Title: Proteome of human Huh7 hepatocellular carcinoma xenograft tumours grown in NOD-SCID mice (control shRNA) (rows 1–314 of 4404)

Huh7, a human hepatocellular carcinoma cell line, was transduced with a non-targeting control shRNA and grown as subcutaneous tumours in immunodeficient NOD-SCID mice. Whole tumours were lysed and their proteins measured by label-free data-independent mass spectrometry. These tumours are the reference for studying knockdown of THOC2, a core subunit of the THO complex that helps package and export mRNA from the nucleus.

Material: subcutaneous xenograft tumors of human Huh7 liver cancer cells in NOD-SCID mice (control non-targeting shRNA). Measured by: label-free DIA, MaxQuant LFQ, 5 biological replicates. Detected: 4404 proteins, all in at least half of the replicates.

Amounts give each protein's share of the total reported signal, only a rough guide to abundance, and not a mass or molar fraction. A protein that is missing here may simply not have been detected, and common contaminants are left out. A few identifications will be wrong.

Gene,Protein,Share (%)
H2BC17/H2BC21/H2BC3/…,Histone H2B type 1-O,1.6
H2AC18/H2AC14/H2AC12/…,Histone H2A type 2-A,1.6
H4C1,Histone H4,1.3
ACTG1,"Actin, cytoplasmic 2",1.2
NPM1,Nucleophosmin,0.92
EEF1A1,Elongation factor 1-alpha 1,0.84
H1-4,Histone H1.4,0.71
GAPDH,Glyceraldehyde-3-phosphate dehydrogenase,0.69
H3C15,Histone H3.2,0.65
TPI1,Triosephosphate isomerase,0.6
H2BC9/H2BC18/H2BC14/…,Histone H2B type 1-H,0.54
TUBB4B,Tubulin beta-4B chain,0.51
TUBA1B,Tubulin alpha-1B chain,0.5
HSPD1,"60 kDa heat shock protein, mitochondrial",0.49
LDHA,L-lactate dehydrogenase A chain,0.49
HSP90AA1,Heat shock protein HSP 90-alpha,0.48
ENO1,Alpha-enolase,0.47
CKB,Creatine kinase B-type,0.45
PPIA,Peptidyl-prolyl cis-trans isomerase A,0.43
HNRNPA1,Heterogeneous nuclear ribonucleoprotein A1,0.4
RPLP1,Large ribosomal subunit protein P1,0.4
RPS27A/UBA52/UBB/…,Ubiquitin-ribosomal protein eS31 fusion protein,0.4
MIF,Macrophage migration inhibitory factor,0.4
TUBB,Tubulin beta chain,0.4
HNRNPK,Heterogeneous nuclear ribonucleoprotein K,0.39
YWHAE,14-3-3 protein epsilon,0.38
ALDOA,Fructose-bisphosphate aldolase A,0.38
RPLP2,Large ribosomal subunit protein P2,0.35
NME2,Nucleoside diphosphate kinase B,0.33
PFN1,Profilin-1,0.33
PTMA,Prothymosin alpha,0.31
HNRNPU,Heterogeneous nuclear ribonucleoprotein U,0.31
TXN,Thioredoxin,0.31
PKM,Pyruvate kinase PKM,0.31
SLC25A6,ADP/ATP translocase 3,0.3
HSP90AB1,Heat shock protein HSP 90-beta,0.3
HSPA8,Heat shock cognate 71 kDa protein,0.3
EEF2,Elongation factor 2,0.3
LDHB,L-lactate dehydrogenase B chain,0.3
VIM,Vimentin,0.29
CALM3/CALM2/CALM1,Calmodulin-3,0.28
HNRNPA2B1,Heterogeneous nuclear ribonucleoproteins A2/B1,0.28
H2AC21,Histone H2A type 2-B,0.28
TUBB2B,Tubulin beta-2B chain,0.28
CSE1L,Exportin-2,0.28
EPB41L2,Band 4.1-like protein 2,0.27
MDH2,"Malate dehydrogenase, mitochondrial",0.27
NCL,Nucleolin,0.26
TCP1,T-complex protein 1 subunit alpha,0.26
EIF5A/EIF5A2,Eukaryotic translation initiation factor 5A-1,0.26
PRDX1,Peroxiredoxin-1,0.26
HNRNPA0,Heterogeneous nuclear ribonucleoprotein A0,0.26
CCT6A,T-complex protein 1 subunit zeta,0.25
CFL1,Cofilin-1,0.25
GSTP1,Glutathione S-transferase P,0.25
RPLP0,Large ribosomal subunit protein uL10,0.25
HSP90B1,Endoplasmin,0.24
RPSA,Small ribosomal subunit protein uS2,0.23
FASN,Fatty acid synthase,0.23
HSPA1B/HSPA1A,Heat shock 70 kDa protein 1B,0.22
HMGB1,High mobility group protein B1,0.22
ATP5F1B,"ATP synthase F(1) complex subunit beta, mitochondrial",0.22
FUS,RNA-binding protein FUS,0.22
YWHAZ,14-3-3 protein zeta/delta,0.21
C1QBP,"Complement component 1 Q subcomponent-binding protein, mitochondrial",0.21
TUBB8,Tubulin beta-8 chain,0.21
SOD1,Superoxide dismutase [Cu-Zn],0.2
HSPE1,"10 kDa heat shock protein, mitochondrial",0.2
SET,Protein SET,0.2
NME1,Nucleoside diphosphate kinase A,0.2
MYL1,"Myosin light chain 1/3, skeletal muscle isoform",0.2
RPS7,Small ribosomal subunit protein eS7,0.2
PGAM1,Phosphoglycerate mutase 1,0.19
EIF4A1,Eukaryotic initiation factor 4A-I,0.19
PTBP1,Polypyrimidine tract-binding protein 1,0.19
HSPA5,Endoplasmic reticulum chaperone BiP,0.19
SERBP1,SERPINE1 mRNA-binding protein 1,0.19
PGK1,Phosphoglycerate kinase 1,0.19
MYL11,Myosin regulatory light chain 11,0.19
SNRPD1,Small nuclear ribonucleoprotein Sm D1,0.18
SUMO2,Small ubiquitin-related modifier 2,0.18
MYL6,Myosin light polypeptide 6,0.18
H3-7,Histone H3-7,0.18
PRDX2,Peroxiredoxin-2,0.18
H1-2,Histone H1.2,0.18
YWHAQ,14-3-3 protein theta,0.18
TPM1,Tropomyosin alpha-1 chain,0.18
NUP205,Nuclear pore complex protein Nup205,0.17
TAGLN2,Transgelin-2,0.17
COL1A1,Collagen alpha-1(I) chain,0.17
HNRNPC,Heterogeneous nuclear ribonucleoproteins C1/C2,0.17
PHGDH,D-3-phosphoglycerate dehydrogenase,0.17
BANF1,Barrier-to-autointegration factor,0.17
LRRC40,Leucine-rich repeat-containing protein 40,0.16
TPM3,Tropomyosin alpha-3 chain,0.16
H2AZ2/H2AZ1,Histone H2A.V,0.16
RPL4,Large ribosomal subunit protein uL4,0.16
RPS12,Small ribosomal subunit protein eS12,0.16
RPS14,Small ribosomal subunit protein uS11,0.16
RPS3A,Small ribosomal subunit protein eS1,0.15
RAN,GTP-binding nuclear protein Ran,0.15
KPNB1,Importin subunit beta-1,0.15
RPS2,Small ribosomal subunit protein uS5,0.15
RPS25,Small ribosomal subunit protein eS25,0.15
RPL12,Large ribosomal subunit protein uL11,0.15
RPL7,Large ribosomal subunit protein uL30,0.15
TKT,Transketolase,0.15
RPL29,Large ribosomal subunit protein eL29,0.15
SLC25A5,ADP/ATP translocase 2,0.15
RPS17,Small ribosomal subunit protein eS17,0.15
PRDX6,Peroxiredoxin-6,0.15
EEF1B2,Elongation factor 1-beta,0.15
RPL15,Large ribosomal subunit protein eL15,0.15
RPS20,Small ribosomal subunit protein uS10,0.14
HNRNPM,Heterogeneous nuclear ribonucleoprotein M,0.14
HNRNPD,Heterogeneous nuclear ribonucleoprotein D0,0.14
PEBP1,Phosphatidylethanolamine-binding protein 1,0.14
HNRNPH1,Heterogeneous nuclear ribonucleoprotein H,0.14
RPS15,Small ribosomal subunit protein uS19,0.14
YWHAB,14-3-3 protein beta/alpha,0.14
HNRNPA3,Heterogeneous nuclear ribonucleoprotein A3,0.13
ARF1/ARF3,ADP-ribosylation factor 1,0.13
ERH,Enhancer of rudimentary homolog,0.13
SPTBN1,"Spectrin beta chain, non-erythrocytic 1",0.13
NONO,Non-POU domain-containing octamer-binding protein,0.13
ATP5F1A,"ATP synthase F(1) complex subunit alpha, mitochondrial",0.13
TMSB10,Thymosin beta-10,0.13
NASP,Nuclear autoantigenic sperm protein,0.13
CCT2,T-complex protein 1 subunit beta,0.13
PHB1,Prohibitin 1,0.13
HMGB2,High mobility group protein B2,0.13
RPS3,Small ribosomal subunit protein uS3,0.12
IMPDH2,Inosine-5'-monophosphate dehydrogenase 2,0.12
CANX,Calnexin,0.12
CALR,Calreticulin,0.12
RPL13,Large ribosomal subunit protein eL13,0.12
PCBP2,Poly(rC)-binding protein 2,0.12
EIF4A3,Eukaryotic initiation factor 4A-III,0.12
RANBP1,Ran-specific GTPase-activating protein,0.12
MYL6B,Myosin light chain 6B,0.12
RPS16,Small ribosomal subunit protein uS9,0.12
RPL10,Large ribosomal subunit protein uL16,0.12
PARP1,Poly [ADP-ribose] polymerase 1,0.12
RPS13,Small ribosomal subunit protein uS15,0.12
RPL7A,Large ribosomal subunit protein eL8,0.12
RPS4X,"Small ribosomal subunit protein eS4, X isoform",0.12
RPL23,Large ribosomal subunit protein uL14,0.12
S100A11,Protein S100-A11,0.11
RPL3,Large ribosomal subunit protein uL3,0.11
RPL5,Large ribosomal subunit protein uL18,0.11
VDAC1,Non-selective voltage-gated ion channel VDAC1,0.11
SRSF3,Serine/arginine-rich splicing factor 3,0.11
MARCKS,Myristoylated alanine-rich C-kinase substrate,0.11
RPL31,Large ribosomal subunit protein eL31,0.11
RPL11,Large ribosomal subunit protein uL5,0.11
MARCKSL1,MARCKS-related protein,0.11
EEF1G,Elongation factor 1-gamma,0.11
RPS8,Small ribosomal subunit protein eS8,0.11
PGLS,6-phosphogluconolactonase,0.11
GLO1,Lactoylglutathione lyase,0.11
YBX1,Y-box-binding protein 1,0.11
SFPQ,"Splicing factor, proline- and glutamine-rich",0.11
NAP1L1,Nucleosome assembly protein 1-like 1,0.11
BTF3,Transcription factor BTF3,0.11
PHB2,Prohibitin-2,0.11
VCP,Transitional endoplasmic reticulum ATPase,0.11
PDIA3,Protein disulfide-isomerase A3,0.1
SFN,14-3-3 protein sigma,0.1
MATR3,Matrin-3,0.1
RPL19,Large ribosomal subunit protein eL19,0.1
CCT4,T-complex protein 1 subunit delta,0.1
RPL23A,Large ribosomal subunit protein uL23,0.1
PLS3,Plastin-3,0.1
RPL6,Large ribosomal subunit protein eL6,0.1
NACA,Nascent polypeptide-associated complex subunit alpha,0.1
RPL10A,Large ribosomal subunit protein uL1,0.1
SNRPE,Small nuclear ribonucleoprotein E,0.1
CCS,Copper chaperone for superoxide dismutase,0.1
PPIB,Peptidyl-prolyl cis-trans isomerase B,0.1
RACK1,Small ribosomal subunit protein RACK1,0.1
ALDOC,Fructose-bisphosphate aldolase C,0.1
PRDX3,"Thioredoxin-dependent peroxide reductase, mitochondrial",0.099
RPL22,Large ribosomal subunit protein eL22,0.099
NOLC1,Nucleolar and coiled-body phosphoprotein 1,0.099
RPS18,Small ribosomal subunit protein uS13,0.099
KHSRP,Far upstream element-binding protein 2,0.099
RPL18,Large ribosomal subunit protein eL18,0.099
SRSF8,Serine/arginine-rich splicing factor 8,0.099
EEF1D,Elongation factor 1-delta,0.098
RPS19,Small ribosomal subunit protein eS19,0.098
TMSB4X,Thymosin beta-4,0.097
DPY30,Protein dpy-30 homolog,0.097
RPL28,Large ribosomal subunit protein eL28,0.097
RPS5,Small ribosomal subunit protein uS7,0.097
SRSF1,Serine/arginine-rich splicing factor 1,0.096
CCT3,T-complex protein 1 subunit gamma,0.096
RBMX,"RNA-binding motif protein, X chromosome",0.096
ACTN4,Alpha-actinin-4,0.096
RPS10,Small ribosomal subunit protein eS10,0.096
RPL8,Large ribosomal subunit protein uL2,0.095
CS,"Citrate synthase, mitochondrial",0.095
P4HB,Protein disulfide-isomerase,0.095
ALYREF,THO complex subunit 4,0.095
RPL17,Large ribosomal subunit protein uL22,0.094
AHCY,Adenosylhomocysteinase,0.094
UBA1,Ubiquitin-like modifier-activating enzyme 1,0.093
RPL18A,Large ribosomal subunit protein eL20,0.093
ANXA5,Annexin A5,0.092
KHDRBS1,"KH domain-containing, RNA-binding, signal transduction-associated protein 1",0.092
U2AF1,Splicing factor U2AF 35 kDa subunit,0.091
RBM3,RNA-binding protein 3,0.091
COX5A,"Cytochrome c oxidase subunit 5A, mitochondrial",0.09
RPS28,Small ribosomal subunit protein eS28,0.09
PDIA6,Protein disulfide-isomerase A6,0.09
ANP32A,Acidic leucine-rich nuclear phosphoprotein 32 family member A,0.09
RPS27,Small ribosomal subunit protein eS27,0.089
HSPA9,"Stress-70 protein, mitochondrial",0.089
RPL35,Large ribosomal subunit protein uL29,0.089
RPL9,Large ribosomal subunit protein uL6,0.089
RPS9,Small ribosomal subunit protein uS4,0.089
GDI2,Rab GDP dissociation inhibitor beta,0.089
TUFM,"Elongation factor Tu, mitochondrial",0.088
PA2G4,Proliferation-associated protein 2G4,0.088
GCN1,Stalled ribosome sensor GCN1,0.088
MRPL12,Large ribosomal subunit protein bL12m,0.088
HMGN3,High mobility group nucleosome-binding domain-containing protein 3,0.087
RBBP7,Histone-binding protein RBBP7,0.087
MYH9,Myosin-9,0.087
UCHL1,Ubiquitin carboxyl-terminal hydrolase isozyme L1,0.087
RPL21,Large ribosomal subunit protein eL21,0.087
RPL35A,Large ribosomal subunit protein eL33,0.087
TNNC2,"Troponin C, skeletal muscle",0.086
CYCS,Cytochrome c,0.086
GPI,Glucose-6-phosphate isomerase,0.086
DDX39B,Spliceosome RNA helicase DDX39B,0.085
UBE2L3,Ubiquitin-conjugating enzyme E2 L3,0.085
RPL14,Large ribosomal subunit protein eL14,0.085
CDC37,Hsp90 co-chaperone Cdc37,0.084
PARK7,Parkinson disease protein 7,0.084
TNNT3,"Troponin T, fast skeletal muscle",0.084
PCBP1,Poly(rC)-binding protein 1,0.083
RPS11,Small ribosomal subunit protein uS17,0.083
RPS15A,Small ribosomal subunit protein uS8,0.082
CLTC,Clathrin heavy chain 1,0.082
MIA2,Melanoma inhibitory activity protein 2,0.082
RPL13A,Large ribosomal subunit protein uL13,0.082
RPL32,Large ribosomal subunit protein eL32,0.081
RAB1A,Ras-related protein Rab-1A,0.081
RPS6,Small ribosomal subunit protein eS6,0.08
CCT5,T-complex protein 1 subunit epsilon,0.08
HNRNPL,Heterogeneous nuclear ribonucleoprotein L,0.08
PSMA5,Proteasome subunit alpha type-5,0.079
PTGES3,Prostaglandin E synthase 3,0.079
XRCC5,X-ray repair cross-complementing protein 5,0.079
RPL24,Large ribosomal subunit protein eL24,0.079
CCT7,T-complex protein 1 subunit eta,0.079
PRPS1,Ribose-phosphate pyrophosphokinase 1,0.079
TST,Thiosulfate sulfurtransferase,0.079
CCT8,T-complex protein 1 subunit theta,0.077
FBL,rRNA 2'-O-methyltransferase fibrillarin,0.077
MSN,Moesin,0.076
ATP5F1D,"ATP synthase F(1) complex subunit delta, mitochondrial",0.076
ANXA2,Annexin A2,0.075
HADH,"Hydroxyacyl-coenzyme A dehydrogenase, mitochondrial",0.075
FAU,Ubiquitin-like FUBI-ribosomal protein eS30 fusion protein,0.075
AK2,"Adenylate kinase 2, mitochondrial",0.074
RPL27,Large ribosomal subunit protein eL27,0.074
ACAT1,"Acetyl-CoA acetyltransferase, mitochondrial",0.073
SNRNP70,U1 small nuclear ribonucleoprotein 70 kDa,0.073
STMN1,Stathmin,0.073
CKMT1A,"Creatine kinase U-type, mitochondrial",0.073
SLC25A3,Solute carrier family 25 member 3,0.073
STIP1,Stress-induced-phosphoprotein 1,0.072
ILF2,Interleukin enhancer-binding factor 2,0.072
RPL26,Large ribosomal subunit protein uL24,0.072
PCMT1,Protein-L-isoaspartate(D-aspartate) O-methyltransferase,0.071
ILF3,Interleukin enhancer-binding factor 3,0.071
PTMS,Parathymosin,0.071
DPYSL5,Dihydropyrimidinase-related protein 5,0.071
CACYBP,Calcyclin-binding protein,0.071
YBX3,Y-box-binding protein 3,0.071
TPT1,Translationally-controlled tumor protein,0.07
RPL27A,Large ribosomal subunit protein uL15,0.07
PABPC1,Polyadenylate-binding protein 1,0.07
RPL34,Large ribosomal subunit protein eL34,0.07
PYGL,"Glycogen phosphorylase, liver form",0.07
LMNB1,Lamin-B1,0.07
TBCA,Tubulin-specific chaperone A,0.07
VCL,Vinculin,0.069
NDUFAB1,"Acyl carrier protein, mitochondrial",0.069
SERPINH1,Serpin H1,0.069
PCNA,Proliferating cell nuclear antigen,0.069
XRCC6,X-ray repair cross-complementing protein 6,0.068
HSPB1,Heat shock protein beta-1,0.068
SRSF6,Serine/arginine-rich splicing factor 6,0.068
DDX3X,ATP-dependent RNA helicase DDX3X,0.068
ST13,Hsc70-interacting protein,0.068
DDX17,Probable ATP-dependent RNA helicase DDX17,0.067
DBI,Acyl-CoA-binding protein,0.067
TXNDC5,Thioredoxin domain-containing protein 5,0.066
HNRNPAB,Heterogeneous nuclear ribonucleoprotein A/B,0.066
PGRMC1,Membrane-associated progesterone receptor component 1,0.066
PPA1,Inorganic pyrophosphatase,0.066
DHX9,ATP-dependent RNA helicase A,0.066
OLA1,Obg-like ATPase 1,0.065
LRRC59,Leucine-rich repeat-containing protein 59,0.065
FKBP1A,Peptidyl-prolyl cis-trans isomerase FKBP1A,0.065
CA3,Carbonic anhydrase 3,0.065
STOML2,"Stomatin-like protein 2, mitochondrial",0.065
ACLY,ATP-citrate synthase,0.064
NUCKS1,Nuclear ubiquitous casein and cyclin-dependent kinase substrate 1,0.064
PSMB6,Proteasome subunit beta type-6,0.064
RPL30,Large ribosomal subunit protein eL30,0.064
UBXN1,UBX domain-containing protein 1,0.063

The top of the list is what a fast-growing tumour would be expected to show: core histones, cytoskeletal actin and tubulins, glycolytic enzymes such as GAPDH, TPI1, ENO1, LDHA and PKM, and abundant chaperones and RNA-binding hnRNPs. Spectra were matched only against human sequences, so mouse host proteins from blood and stroma that share peptides with their human counterparts can appear under human names.